## Rv2619c Conserved protein, Mycobacterium tuberculosis

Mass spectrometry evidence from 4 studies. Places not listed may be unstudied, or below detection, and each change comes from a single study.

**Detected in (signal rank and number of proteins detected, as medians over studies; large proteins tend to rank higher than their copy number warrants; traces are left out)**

cultured cells  no. 490 of 2500 (4 studies, 56 to 1700)

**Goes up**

acid stress pH 4.5 vs pH 6.5, in cell lysate of Mycobacterium tuberculosis clinical isolate S169 cultures: 1.6x (n=3)

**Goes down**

corramycin (0.125x MIC, 5 d) vs DMSO, in Mycobacterium tuberculosis H37Ra cells grown in 7H9 medium with OADC: 3.2x (n=4)